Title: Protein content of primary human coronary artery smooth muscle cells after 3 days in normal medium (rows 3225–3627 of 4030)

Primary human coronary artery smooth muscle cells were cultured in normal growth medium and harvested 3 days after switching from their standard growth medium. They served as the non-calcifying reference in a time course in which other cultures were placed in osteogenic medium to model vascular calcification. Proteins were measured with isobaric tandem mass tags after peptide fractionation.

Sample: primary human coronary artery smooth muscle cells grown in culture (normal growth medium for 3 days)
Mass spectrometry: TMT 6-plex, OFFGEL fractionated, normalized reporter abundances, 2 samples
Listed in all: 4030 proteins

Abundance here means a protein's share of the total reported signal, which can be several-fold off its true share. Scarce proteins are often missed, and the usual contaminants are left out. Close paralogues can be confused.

SLIRP (SRA stem-loop-interacting RNA-binding protein, mitochondrial)	31 ppm
LOC102724159 (Uncharacterized protein)	31 ppm
ATP11A (Phospholipid-transporting ATPase)	31 ppm
SRFBP1 (Serum response factor-binding protein 1)	31 ppm, detected in 1 of 2
MIB1 (E3 ubiquitin-protein ligase MIB1)	31 ppm
PPP4R2 (Serine/threonine-protein phosphatase 4 regulatory subunit 2)	31 ppm
NOL7 (Nucleolar protein 7, 27kDa, isoform CRA_a)	31 ppm
CLPP (ATP-dependent Clp protease proteolytic subunit, mitochondrial)	31 ppm
KIAA0241 (KIAA0241, isoform CRA_b)	31 ppm
USP48 (Ubiquitin specific peptidase 48)	31 ppm
MAOA (Amine oxidase [flavin-containing] A)	31 ppm
FADS2 (Acyl-CoA 6-desaturase)	31 ppm
MPHOSPH8 (M-phase phosphoprotein 8)	31 ppm
CRNKL1 (Crooked neck-like protein 1)	31 ppm
CDK12 (Cyclin-dependent kinase 12)	31 ppm, detected in 1 of 2
B3KTN5 (cDNA FLJ38538 fis, clone HCHON2001407, highly similar to LanC-like protein 2)	31 ppm, detected in 1 of 2
ABCB6 (ATP-binding cassette sub-family B member 6)	30 ppm
B4DF33 (cDNA FLJ57960)	30 ppm
OTUD4 (OTU domain-containing protein 4)	30 ppm
UTP4 (U3 small nucleolar RNA-associated protein 4 homolog)	30 ppm
MIER1 (Mesoderm induction early response protein 1)	30 ppm
C1GALT1C1 (C1GALT1-specific chaperone 1)	30 ppm
DCAF7 (DDB1- and CUL4-associated factor 7)	30 ppm
FXN (Frataxin isoform 1)	30 ppm
CAMK1 (Calcium/calmodulin-dependent protein kinase I, isoform CRA_a)	30 ppm
PHF6 (PHD finger protein 6)	30 ppm
HSD17B7 (3-keto-steroid reductase/17-beta-hydroxysteroid dehydrogenase 7)	30 ppm
CASP8 (Caspase-8)	30 ppm
FN3K (Fructosamine-3-kinase)	30 ppm
GPC6 (Glypican-6)	30 ppm, detected in 1 of 2
RPA3 (Replication protein A 14 kDa subunit)	30 ppm
HTT (Huntingtin)	30 ppm
MOB3A (MOB kinase activator 3A)	30 ppm, detected in 1 of 2
ENPP4 (Bis(5'-adenosyl)-triphosphatase ENPP4)	30 ppm
Q8NFH9 (MLL/SEPTIN6 fusion protein)	30 ppm, detected in 1 of 2
PPP2R2D (Serine/threonine-protein phosphatase 2A 55 kDa regulatory subunit B delta isoform)	30 ppm
N4BP1 (NEDD4-binding protein 1)	30 ppm
DDAH2 (Putative hydrolase DDAH2)	30 ppm
TMEM70 (Transmembrane protein 70, mitochondrial)	30 ppm
NBEAL1 (Neurobeachin-like protein 1)	30 ppm
PPP2R5C (Serine/threonine-protein phosphatase 2A 56 kDa regulatory subunit gamma isoform)	30 ppm
B3KX14 (cDNA FLJ44463 fis, clone UTERU2024969, highly similar to Mortality factor 4-like protein 2)	29 ppm
ZC3H14 (Zinc finger CCCH domain-containing protein 14)	29 ppm
NUDT15 (Nucleotide triphosphate diphosphatase NUDT15)	29 ppm
C10orf70 (Chromosome 10 open reading frame 70, isoform CRA_b)	29 ppm, detected in 1 of 2
GALNT16 (Polypeptide N-acetylgalactosaminyltransferase 16)	29 ppm, detected in 1 of 2
EPM2AIP1 (EPM2A-interacting protein 1)	29 ppm
B2RDK3 (Oxysterol-binding protein)	29 ppm, detected in 1 of 2
BBS7 (BBSome complex member BBS7)	29 ppm
DIP2A (Disco-interacting protein 2 homolog A)	29 ppm, detected in 1 of 2
PLXNA1 (Plexin-A1)	29 ppm
KIAA1704 (KIAA1704, isoform CRA_a)	29 ppm
EIF4ENIF1 (Eukaryotic translation initiation factor 4E nuclear import factor 1, isoform CRA_a)	29 ppm
DKFZP779L1558 (Uncharacterized protein)	29 ppm
ATP5F1E (ATP synthase F(1) complex subunit epsilon, mitochondrial)	29 ppm
B3KQF4 (cDNA FLJ90373 fis, clone NT2RP2004606, highly similar to Metalloproteinase inhibitor 1)	29 ppm
UEVLD (Ubiquitin-conjugating enzyme E2 variant 3)	29 ppm
IRF9 (Interferon regulatory factor 9)	29 ppm
NTM (cDNA FLJ57265, highly similar to Neurotrimin)	29 ppm
B4DYF4 (cDNA FLJ56176, highly similar to Poly(A) polymerase alpha)	29 ppm, detected in 1 of 2
MSH2 (DNA mismatch repair protein Msh2)	29 ppm
WDTC1 (WD and tetratricopeptide repeats protein 1)	29 ppm, detected in 1 of 2
YY1 (Transcriptional repressor protein YY1)	29 ppm
NOVA2 (RNA-binding protein Nova-2)	29 ppm, detected in 1 of 2
KIF1B (Kinesin-like protein KIF1B)	29 ppm
A8KAM9 (Peptidyl-prolyl cis-trans isomerase E)	28 ppm
BNIP1 (Vesicle transport protein SEC20)	28 ppm
TNPO3 (Transportin-3)	28 ppm
HINT2 (Adenosine 5'-monophosphoramidase HINT2)	28 ppm
ARID5B (AT-rich interactive domain-containing protein 5B)	28 ppm
TXNL4A (Thioredoxin-like protein 4A)	28 ppm
GATAD2A (GATA zinc finger domain containing 2A, isoform CRA_a)	28 ppm
FKBP5 (Peptidyl-prolyl cis-trans isomerase FKBP5)	28 ppm
hCG_40889 (HCG40889, isoform CRA_b)	28 ppm
RABGEF1 (Rab5 GDP/GTP exchange factor)	28 ppm
TANK (TANK protein)	28 ppm
TBC1D2 (TBC1 domain family member 2A)	28 ppm, detected in 1 of 2
CMC1 (COX assembly mitochondrial protein homolog)	28 ppm
A8KA77 (cDNA FLJ78669, highly similar to Homo sapiens tetratricopeptide repeat domain 21B (TTC21B), mRNA)	28 ppm
IPO11 (Importin-11)	28 ppm
CPNE8 (Copine-8)	28 ppm
GTF2E2 (Transcription initiation factor IIE subunit beta)	28 ppm
MICU2 (Calcium uptake protein 2, mitochondrial)	28 ppm
MROH1 (Maestro heat-like repeat-containing protein family member 1)	28 ppm
TRADD (Tumor necrosis factor receptor type 1-associated DEATH domain protein)	28 ppm
B2RBC8 (cDNA, FLJ95444, highly similar to Homo sapiens polycystic kidney disease 1-related (PKD1-like), mRNA)	28 ppm
SCLY (Selenocysteine lyase)	28 ppm, detected in 1 of 2
TMEM131 (Transmembrane protein 131)	28 ppm, detected in 1 of 2
RAPGEF2 (Rap guanine nucleotide exchange factor 2)	28 ppm
RNF149 (E3 ubiquitin-protein ligase RNF149)	28 ppm
ARID1B (AT-rich interactive domain-containing protein 1B)	28 ppm, detected in 1 of 2
LTBP2 (Latent-transforming growth factor beta-binding protein 2)	28 ppm, detected in 1 of 2
CASP6 (Caspase-6)	28 ppm
ITPRID2 (Protein ITPRID2)	28 ppm
POP1 (Processing of 1, ribonuclease P/MRP subunit (S. cerevisiae))	28 ppm
ABLIM1 (Actin-binding LIM protein 1)	28 ppm, detected in 1 of 2
DYNC1I2 (Cytoplasmic dynein 1 intermediate chain 2)	28 ppm
PLCB1 (1-phosphatidylinositol 4,5-bisphosphate phosphodiesterase beta-1)	28 ppm
AASDHPPT (L-aminoadipate-semialdehyde dehydrogenase-phosphopantetheinyl transferase)	28 ppm
SEC23B (Protein transport protein Sec23B)	28 ppm
MICAL3 ([F-actin]-monooxygenase MICAL3)	28 ppm
PPIL3 (Peptidyl-prolyl cis-trans isomerase)	28 ppm
CARS2 (Probable cysteine--tRNA ligase, mitochondrial)	27 ppm, detected in 1 of 2
UTP20 (Small subunit processome component 20 homolog)	27 ppm
SYNE3 (Nesprin-3)	27 ppm, detected in 1 of 2
MSH6 (DNA mismatch repair protein Msh6)	27 ppm
TBC1D24 (TBC1 domain family member 24)	27 ppm
MRPS28 (Mitochondrial ribosomal protein S28 isoform 2)	27 ppm
UBAP1 (Ubiquitin-associated protein 1)	27 ppm
KIF13B (Kinesin-like protein KIF13B)	27 ppm, detected in 1 of 2
INTS13 (Integrator complex subunit 13)	27 ppm
TRPM4 (Transient receptor potential cation channel subfamily M member 4)	27 ppm
MLLT1 (Protein ENL)	27 ppm
SNX25 (Sorting nexin-25)	27 ppm, detected in 1 of 2
TEX10 (Testis-expressed protein 10)	27 ppm
GALC (Galactosylceramidase, isoform CRA_c)	27 ppm, detected in 1 of 2
B2R9Y2 (Nuclear speckle splicing regulatory protein 1)	27 ppm
SIAE (Sialate O-acetylesterase)	27 ppm
UBR3 (E3 ubiquitin-protein ligase UBR3)	27 ppm
RAVER1 (Ribonucleoprotein PTB-binding 1)	27 ppm
TRAF3 (TNF receptor-associated factor 3, isoform CRA_a)	27 ppm
RPE (Ribulose-phosphate 3-epimerase)	27 ppm
TTC13 (Tetratricopeptide repeat protein 13)	27 ppm
CGI-38 (Brain specific protein, isoform CRA_a)	27 ppm
INMT (HCG2044801)	27 ppm, detected in 1 of 2
B7Z1V4 (cDNA FLJ56034, highly similar to 4-aminobutyrate aminotransferase, mitochondrial)	27 ppm
PDE6D (PDE6D protein)	27 ppm
hCG_1998059 (IgG receptor FcRn large subunit p51)	27 ppm
KCTD10 (BTB/POZ domain-containing adapter for CUL3-mediated RhoA degradation protein 3)	27 ppm
IKBKB (Inhibitor of nuclear factor kappa-B kinase subunit beta)	27 ppm
EVI5L (EVI5-like protein)	27 ppm, detected in 1 of 2
STBD1 (Starch-binding domain-containing protein 1)	27 ppm
PREB (Guanine nucleotide-exchange factor SEC12)	27 ppm
PSMB10 (Proteasome subunit beta type-10)	27 ppm
SGCD (Delta-sarcoglycan)	27 ppm, detected in 1 of 2
NOL9 (Polynucleotide 5'-hydroxyl-kinase NOL9)	26 ppm, detected in 1 of 2
ITPRIP (Inositol 1,4,5-trisphosphate receptor-interacting protein)	26 ppm
FAM171A1 (Protein FAM171A1)	26 ppm, detected in 1 of 2
GOLGA7 (Golgin subfamily A member 7)	26 ppm
ATL2 (Atlastin-2)	26 ppm
B2RBM8 (cDNA, FLJ95596, highly similar to Homo sapiens activity-dependent neuroprotector (ADNP), mRNA)	26 ppm, detected in 1 of 2
A8K6T5 (cDNA FLJ75144, highly similar to Homo sapiens ash2 (absent, small, or homeotic)-like (ASH2L), mRNA)	26 ppm
RAD21 (Double-strand-break repair protein rad21 homolog)	26 ppm
Q9HD57 (Uncharacterized gastric protein YA42P)	26 ppm
SREK1 (Splicing regulatory glutamine/lysine-rich protein 1)	26 ppm
ABI3BP (Target of Nesh-SH3)	26 ppm, detected in 1 of 2
BLOC1S5 (Biogenesis of lysosome-related organelles complex 1 subunit 5)	26 ppm
SCRIB (Protein scribble homolog)	26 ppm
PANX1 (Pannexin-1)	26 ppm
AXL (Tyrosine-protein kinase receptor UFO)	26 ppm
Q59GF1 (Anion exchange protein)	26 ppm
CEBPB (CCAAT/enhancer-binding protein beta)	26 ppm
IGF1R (Insulin-like growth factor 1 receptor)	26 ppm
DUT (Deoxyuridine 5'-triphosphate nucleotidohydrolase, mitochondrial)	26 ppm
SVEP1 (Sushi, von Willebrand factor type A, EGF and pentraxin domain-containing protein 1)	26 ppm
Q59H88 (Death-associated protein kinase 1)	26 ppm
NAT1 (Arylamine N-acetyltransferase 1)	26 ppm
RRM2B (Ribonucleoside-diphosphate reductase subunit M2 B)	26 ppm
PUS1 (Pseudouridylate synthase 1 homolog)	26 ppm
NECTIN3 (Nectin-3)	26 ppm, detected in 1 of 2
DCBLD2 (Discoidin, CUB and LCCL domain-containing protein 2)	26 ppm
RBFOX1 (RNA-binding protein fox-1 homolog 1)	26 ppm
MRPL58 (Large ribosomal subunit protein mL62)	26 ppm, detected in 1 of 2
GCC1 (GRIP and coiled-coil domain containing 1)	26 ppm
PTPRF (Receptor-type tyrosine-protein phosphatase F)	26 ppm
C9orf32 (Chromosome 9 open reading frame 32, isoform CRA_a)	26 ppm
SLC9A7 (Sodium/hydrogen exchanger)	26 ppm
SH3BP5L (SH3 domain-binding protein 5-like)	26 ppm
DEGS1 (Degenerative spermatocyte homolog 1, lipid desaturase (Drosophila), isoform CRA_a)	26 ppm
PSME4 (Proteasome activator complex subunit 4)	26 ppm
AATF (Protein AATF)	26 ppm
CCDC9 (Coiled-coil domain-containing protein 9)	26 ppm
MAX (Protein max)	26 ppm
TRUB1 (Pseudouridylate synthase TRUB1)	26 ppm
TFB2M (Dimethyladenosine transferase 2, mitochondrial)	25 ppm
NOP16 (Nucleolar protein 16)	25 ppm
WDR26 (WD repeat-containing protein 26)	25 ppm
A8K9U1 (cDNA FLJ76468, highly similar to Homo sapiens cullin 7 (CUL7), mRNA)	25 ppm, detected in 1 of 2
TTC27 (Tetratricopeptide repeat protein 27)	25 ppm
GTF3C5 (General transcription factor 3C polypeptide 5)	25 ppm
A8K556 (cDNA FLJ78217)	25 ppm
ITGA8 (Integrin alpha-8)	25 ppm, detected in 1 of 2
CHSY1 (Chondroitin sulfate synthase 1)	25 ppm
AK5 (Adenylate kinase isoenzyme 5)	25 ppm
PDS5A (Sister chromatid cohesion protein PDS5 homolog A)	25 ppm, detected in 1 of 2
TTL (Tubulin--tyrosine ligase)	25 ppm
RHOB (Rho-related GTP-binding protein RhoB)	25 ppm
GAS6 (Growth arrest-specific protein 6)	25 ppm
TFIP11 (Tuftelin-interacting protein 11)	25 ppm
THOC3 (THO complex subunit 3)	25 ppm
ZC3H11A (Zinc finger CCCH domain-containing protein 11A)	25 ppm, detected in 1 of 2
METTL3 (N(6)-adenosine-methyltransferase catalytic subunit METTL3)	25 ppm
B4DNQ5 (cDNA FLJ55231, highly similar to Interleukin-6)	25 ppm
PIGK (GPI-anchor transamidase)	25 ppm
MRM3 (rRNA methyltransferase 3, mitochondrial)	25 ppm
B2RCH7 (cDNA, FLJ96082, highly similar to Homo sapiens cervical cancer 1 protooncogene (HCCR1), mRNA)	25 ppm
GALK2 (N-acetylgalactosamine kinase)	25 ppm
PDE4DIP (Myomegalin)	25 ppm
ISY1 (Pre-mRNA-splicing factor ISY1 homolog)	25 ppm
TRPV2 (Transient receptor potential cation channel subfamily V member 2)	25 ppm, detected in 1 of 2
ASCC2 (Activating signal cointegrator 1 complex subunit 2)	25 ppm
RABIF (Guanine nucleotide exchange factor MSS4)	25 ppm, detected in 1 of 2
MRPL22 (39S ribosomal protein L22, mitochondrial)	25 ppm
DNTTIP2 (Deoxynucleotidyltransferase terminal-interacting protein 2)	25 ppm
SIN3A (Paired amphipathic helix protein Sin3a)	25 ppm
C19orf70 (MICOS complex subunit MIC13)	25 ppm
PATL1 (Protein PAT1 homolog 1)	25 ppm
ANKRD44 (Serine/threonine-protein phosphatase 6 regulatory ankyrin repeat subunit B)	25 ppm
NCDN (Neurochondrin)	25 ppm
RBPJ (Recombining binding protein suppressor of hairless)	25 ppm
ATG101 (Autophagy-related protein 101)	25 ppm
FABP4 (Epididymis secretory protein Li 104)	25 ppm
OSBPL11 (Oxysterol-binding protein-related protein 11)	25 ppm
APTX (Aprataxin)	25 ppm
PPIL2 (Peptidylprolyl isomerase (Cyclophilin)-like 2, isoform CRA_b)	25 ppm
OSCP1 (Protein OSCP1)	25 ppm
B7Z7Q4 (cDNA FLJ55434, highly similar to Protein O-linked-mannosebeta-1,2-N-acetylglucosaminyltransferase 1)	25 ppm
MRPL40 (Large ribosomal subunit protein mL40)	25 ppm
BOLA3 (BolA-like protein 3)	24 ppm
HMGB3 (High mobility group protein B3)	24 ppm
SSH3 (Slingshot homolog 3 (Drosophila), isoform CRA_f)	24 ppm
UBXN7 (UBX domain-containing protein 7)	24 ppm
CDK6 (Cyclin-dependent kinase 6)	24 ppm
CDK11B (Cyclin-dependent kinase 11B)	24 ppm, detected in 1 of 2
B3KQ21 (cDNA FLJ32640 fis, clone SYNOV2001033, highly similar to U3 small nucleolar RNA-associated protein 6 homolog)	24 ppm, detected in 1 of 2
UBTD1 (Ubiquitin domain-containing protein 1)	24 ppm
EMC4 (ER membrane protein complex subunit 4)	24 ppm
B4DUT2 (Protein KRI1 homolog)	24 ppm
A8K564 (cDNA FLJ76716, highly similar to Homo sapiens WD repeat domain 70 (WDR70), mRNA)	24 ppm, detected in 1 of 2
B2RE36 (cDNA, FLJ96903)	24 ppm
EFEMP1 (EGF containing fibulin-like extracellular matrix protein 1 isoform 1)	24 ppm
ENTPD5 (Nucleoside diphosphate phosphatase ENTPD5)	24 ppm, detected in 1 of 2
ARHGAP21 (Rho GTPase-activating protein 21)	24 ppm
A8K6H6 (Tyrosine-protein phosphatase non-receptor type)	24 ppm
CISD3 (CDGSH iron-sulfur domain-containing protein 3, mitochondrial)	24 ppm
ZFAND1 (AN1-type zinc finger protein 1)	24 ppm
MMAA (MMAA protein)	24 ppm
GPATCH8 (G patch domain-containing protein 8)	24 ppm, detected in 1 of 2
ITGBL1 (Integrin beta-like protein 1)	24 ppm
MIX23 (Protein MIX23)	24 ppm
NCOR2 (Nuclear receptor co-repressor 2, isoform CRA_c)	24 ppm, detected in 1 of 2
PDPR (Pyruvate dehydrogenase phosphatase regulatory subunit, mitochondrial)	24 ppm
MRPS34 (Small ribosomal subunit protein mS34)	24 ppm
MACO1 (Macoilin)	24 ppm, detected in 1 of 2
TUBG1 (Tubulin gamma-1 chain)	24 ppm
HSD11B1 (11-beta-hydroxysteroid dehydrogenase 1)	24 ppm
A8KA74 (cDNA FLJ76065)	24 ppm
A8K1E7 (cDNA FLJ76702)	24 ppm
CCDC86 (Coiled-coil domain-containing protein 86)	24 ppm
HSPA2 (Heat shock-related 70 kDa protein 2)	24 ppm
USP11 (Ubiquitin carboxyl-terminal hydrolase 11)	23 ppm
CMTR1 (Cap-specific mRNA (nucleoside-2'-O-)-methyltransferase 1)	23 ppm, detected in 1 of 2
WDR75 (WD repeat-containing protein 75)	23 ppm
ANAPC1 (Anaphase-promoting complex subunit 1)	23 ppm
NOTCH3 (Neurogenic locus notch homolog protein 3)	23 ppm, detected in 1 of 2
SF3B6 (Splicing factor 3B subunit 6)	23 ppm
GEMIN4 (Gem-associated protein 4)	23 ppm
ABHD16A (Phosphatidylserine lipase ABHD16A)	23 ppm
Q53H57 (Carboxylic ester hydrolase)	23 ppm
PTGES3L-AARSD1 (cDNA FLJ36765 fis, clone 3NB691000191)	23 ppm, detected in 1 of 2
CEP97 (Centrosomal protein of 97 kDa)	23 ppm
PGGT1B (Geranylgeranyl transferase type-1 subunit beta)	23 ppm
RBM27 (RNA-binding protein 27)	23 ppm
KSR1 (Kinase suppressor of Ras 1)	23 ppm
MED1 (Mediator of RNA polymerase II transcription subunit 1)	23 ppm
SH3RF1 (E3 ubiquitin-protein ligase SH3RF1)	23 ppm, detected in 1 of 2
C2CD2 (C2 domain-containing protein 2)	23 ppm
MRI1 (Methylthioribose-1-phosphate isomerase)	23 ppm
NFX1 (Transcriptional repressor NF-X1)	23 ppm
DDX39A (ATP-dependent RNA helicase DDX39A)	23 ppm
DAAM2 (Disheveled-associated activator of morphogenesis 2)	23 ppm, detected in 1 of 2
UTP25 (U3 small nucleolar RNA-associated protein 25 homolog)	23 ppm
PPP2R5E (Serine/threonine-protein phosphatase 2A 56 kDa regulatory subunit)	23 ppm
SUMF1 (Formylglycine-generating enzyme)	23 ppm, detected in 1 of 2
THOC1 (THO complex subunit 1)	23 ppm
NEO1 (Neogenin)	23 ppm
RP11-98F14.6 (Uncharacterized protein)	23 ppm
AKAP8 (A-kinase anchor protein 8)	23 ppm
MSRB3 (Methionine-R-sulfoxide reductase B3)	23 ppm
C12orf57 (Protein C10)	23 ppm
PHKB (Phosphorylase b kinase regulatory subunit beta)	23 ppm
RRP7A (Ribosomal RNA-processing protein 7 homolog A)	23 ppm, detected in 1 of 2
SRC (Proto-oncogene tyrosine-protein kinase Src)	22 ppm
B4E286 (cDNA FLJ56808, highly similar to WD repeat protein 19)	22 ppm
PPAP2A (Phosphatidic acid phosphatase type 2A, isoform CRA_b)	22 ppm
LRBA (Lipopolysaccharide-responsive and beige-like anchor protein)	22 ppm
NAV3 (Neuron navigator 3)	22 ppm, detected in 1 of 2
A8K3Q3 (UDP-glucuronic acid decarboxylase 1)	22 ppm
HPS3 (BLOC-2 complex member HPS3)	22 ppm
PSMG3 (Proteasome assembly chaperone 3)	22 ppm
RBM19 (Probable RNA-binding protein 19)	22 ppm
GLMN (Glomulin)	22 ppm, detected in 1 of 2
STAU2 (Staufen, RNA binding protein, homolog 2 (Drosophila), isoform CRA_b)	22 ppm
A0A1U9X836 (Sialidase-1)	22 ppm
ENOSF1 (Mitochondrial enolase superfamily member 1)	22 ppm
FAM107B (Protein FAM107B)	22 ppm, detected in 1 of 2
CENTG3 (Centaurin, gamma 3)	22 ppm
B2RAP9 (cDNA, FLJ95044, highly similar to Homo sapiens interleukin-1 receptor-associated kinase 4 (IRAK4), mRNA)	22 ppm
NOL11 (Nucleolar protein 11)	22 ppm, detected in 1 of 2
B3KS69 (cDNA FLJ35627 fis, clone SPLEN2011139, highly similar to AMSH-like protease)	22 ppm, detected in 1 of 2
SPAG7 (Sperm-associated antigen 7)	22 ppm
MANEA (Glycoprotein endo-alpha-1,2-mannosidase)	22 ppm
SMAD2 (Mothers against decapentaplegic homolog 2)	22 ppm, detected in 1 of 2
TRMT11 (tRNA (guanine(10)-N(2))-methyltransferase TRMT11)	22 ppm
ISCU (Iron-sulfur cluster assembly enzyme ISCU)	22 ppm
PAK1 (Serine/threonine-protein kinase PAK 1)	22 ppm, detected in 1 of 2
BPTF (Nucleosome-remodeling factor subunit BPTF)	22 ppm, detected in 1 of 2
KCTD8 (BTB/POZ domain-containing protein KCTD8)	22 ppm, detected in 1 of 2
OSBPL5 (Oxysterol-binding protein-related protein 5)	22 ppm
MTPAP (Poly(A) RNA polymerase, mitochondrial)	22 ppm
C7orf25 (Chromosome 7 open reading frame 25, isoform CRA_b)	22 ppm
A0A140VKH3 (Testis tissue sperm-binding protein Li 90mP)	21 ppm
MTIF3 (Mitochondrial translational initiation factor 3, isoform CRA_a)	21 ppm, detected in 1 of 2
RSF1 (Remodeling and spacing factor 1)	21 ppm, detected in 1 of 2
ALPL (Alkaline phosphatase)	21 ppm, detected in 1 of 2
GPSM1 (G-protein-signaling modulator 1)	21 ppm, detected in 1 of 2
LAMB2 (Laminin, beta 2 (Laminin S), isoform CRA_a)	21 ppm, detected in 1 of 2
ARL6 (ADP-ribosylation factor-like protein 6)	21 ppm
B3KP90 (cDNA FLJ31447 fis, clone NT2NE2000913, highly similar to Protein phosphatase 2C isoform beta)	21 ppm
WNT5A (Protein Wnt)	21 ppm, detected in 1 of 2
CHAMP1 (Chromosome alignment-maintaining phosphoprotein 1)	21 ppm, detected in 1 of 2
NBN (Nibrin)	21 ppm
PGM5 (Phosphoglucomutase-like protein 5)	21 ppm, detected in 1 of 2
NOL10 (Nucleolar protein 10)	21 ppm, detected in 1 of 2
GPATCH4 (G patch domain-containing protein 4)	21 ppm
USP24 (Ubiquitin carboxyl-terminal hydrolase 24)	21 ppm
PTS (6-pyruvoyl tetrahydrobiopterin synthase)	21 ppm
PROS1 (Protein S isoform 2)	21 ppm, detected in 1 of 2
ITGA4 (Integrin alpha-4)	21 ppm
ANGPTL2 (Angiopoietin-like 2, isoform CRA_a)	21 ppm, detected in 1 of 2
MAP3K20 (Mitogen-activated protein kinase kinase kinase 20)	21 ppm, detected in 1 of 2
RABL2B (RABL2A protein)	21 ppm
SMNDC1 (Survival of motor neuron-related-splicing factor 30)	21 ppm, detected in 1 of 2
NGLY1 (Peptide-N(4)-(N-acetyl-beta-glucosaminyl)asparagine amidase)	21 ppm
TRAPPC2L (Trafficking protein particle complex subunit 2-like protein)	21 ppm
MIPEP (Mitochondrial intermediate peptidase)	21 ppm
CXCL12 (Stromal cell-derived factor 1)	21 ppm, detected in 1 of 2
A8K237 (NADH-cytochrome b5 reductase)	21 ppm
RAB43 (Ras-related protein Rab-43)	21 ppm
SPOCK1 (Testican-1)	21 ppm, detected in 1 of 2
A8K0C2 (Multivesicular body subunit 12A)	21 ppm
BPHL (Serine hydrolase BPHL)	21 ppm
FAM234A (Protein FAM234A)	21 ppm
RDH10 (Retinol dehydrogenase 10 (All-trans), isoform CRA_a)	20 ppm
MRPL49 (Large ribosomal subunit protein mL49)	20 ppm
A8K6K6 (cDNA FLJ76880)	20 ppm
GFM2 (Ribosome-releasing factor 2, mitochondrial)	20 ppm
FADS1 (Fatty acid desaturase 1)	20 ppm
ZC3H4 (Zinc finger CCCH domain-containing protein 4)	20 ppm
CANT1 (Calcium activated nucleotidase 1, isoform CRA_b)	20 ppm
UQCC2 (Ubiquinol-cytochrome c reductase complex assembly factor 2)	20 ppm
DCAF1 (DDB1- and CUL4-associated factor 1)	20 ppm
WAPL (Wings apart-like protein homolog)	20 ppm, detected in 1 of 2
CMPK2 (UMP-CMP kinase 2, mitochondrial)	20 ppm
SLC38A10 (Solute carrier family 38 member 10)	20 ppm, detected in 1 of 2
GRAMD1A (GRAM domain-containing protein 1A)	20 ppm
PPP4R1 (Serine/threonine-protein phosphatase 4 regulatory subunit 1)	20 ppm
GCOM1 (GRINL1A combined protein 15)	20 ppm, detected in 1 of 2
TBCEL (Tubulin folding cofactor E-like)	20 ppm
VPS37B (Vacuolar protein sorting-associated protein 37B)	20 ppm
ELOA (Elongin-A)	20 ppm
LCMT1 (Leucine carboxyl methyltransferase 1)	20 ppm
TMCC1 (Transmembrane and coiled-coil domains protein 1)	20 ppm
PDSS2 (All trans-polyprenyl-diphosphate synthase PDSS2)	20 ppm, detected in 1 of 2
A8KAN5 (cDNA FLJ75097, highly similar to Homo sapiens upstream binding protein 1 (LBP-1a) (UBP1), mRNA)	20 ppm
DCP1B (mRNA-decapping enzyme 1B)	20 ppm
IFT140 (Intraflagellar transport protein 140 homolog)	20 ppm, detected in 1 of 2
MBNL2 (Muscleblind-like protein 2)	20 ppm
WDR59 (GATOR2 complex protein WDR59)	20 ppm
CTSS (Cathepsin S)	20 ppm, detected in 1 of 2
PSMG1 (Proteasome assembly chaperone 1)	20 ppm
MPP1 (55 kDa erythrocyte membrane protein)	20 ppm
PBLD (Phenazine biosynthesis-like domain-containing protein)	20 ppm
C10orf118 (C10orf118 protein)	20 ppm, detected in 1 of 2
ARB2A (Cotranscriptional regulator ARB2A)	20 ppm
NRF (NF-kappaB repressing factor)	20 ppm
PIR (Pirin (Iron-binding nuclear protein), isoform CRA_a)	20 ppm, detected in 1 of 2
SMARCE1 (SWI/SNF-related matrix-associated actin-dependent regulator of chromatin subfamily E member 1)	20 ppm
AHCTF1 (Protein ELYS)	19 ppm
PARS2 (Probable proline--tRNA ligase, mitochondrial)	19 ppm
SCIN (Scinderin)	19 ppm, detected in 1 of 2
KIAA1324L (UPF0577 protein KIAA1324-like)	19 ppm, detected in 1 of 2
LIMS2 (LIM and senescent cell antigen-like-containing domain protein 2)	19 ppm, detected in 1 of 2
SNF8 (Vacuolar-sorting protein SNF8)	19 ppm, detected in 1 of 2
B2R739 (cDNA, FLJ93269, highly similar to Homo sapiens mitochondrial ribosomal protein L15 (MRPL15), nuclear gene encoding mitochondrial protein, mRNA)	19 ppm
MGAT4B (Alpha-1,3-mannosyl-glycoprotein 4-beta-N-acetylglucosaminyltransferase B)	19 ppm
MPDZ (Multiple PDZ domain protein)	19 ppm
DGUOK (Deoxyguanosine kinase, mitochondrial)	19 ppm
DBR1 (Lariat debranching enzyme)	19 ppm
A8K037 (cDNA FLJ77641)	19 ppm, detected in 1 of 2
BTAF1 (TATA-binding protein-associated factor 172)	19 ppm
CLMP (CXADR-like membrane protein)	19 ppm
DARS2 (Aspartyl-tRNA synthetase 2 (Mitochondrial), isoform CRA_b)	19 ppm
MECR (Enoyl-[acyl-carrier-protein] reductase, mitochondrial)	19 ppm
CSNK1G3 (Casein kinase I isoform gamma-3)	19 ppm
GALNT10 (Polypeptide N-acetylgalactosaminyltransferase 10)	19 ppm, detected in 1 of 2
INHBA (Inhibin, beta A (Activin A, activin AB alpha polypeptide))	19 ppm
B2RBI4 (cDNA, FLJ95528, highly similar to Homo sapiens catenin (cadherin-associated protein), alpha-like 1 (CTNNAL1), mRNA)	19 ppm
SMG8 (Nonsense-mediated mRNA decay factor SMG8)	19 ppm
SHB (SH2 domain-containing adapter protein B)	19 ppm
PLAU (Plasminogen activator, urokinase, isoform CRA_a)	19 ppm, detected in 1 of 2
CPSF2 (Cleavage and polyadenylation specificity factor subunit 2)	19 ppm
AP4E1 (AP-4 complex subunit epsilon-1)	19 ppm, detected in 1 of 2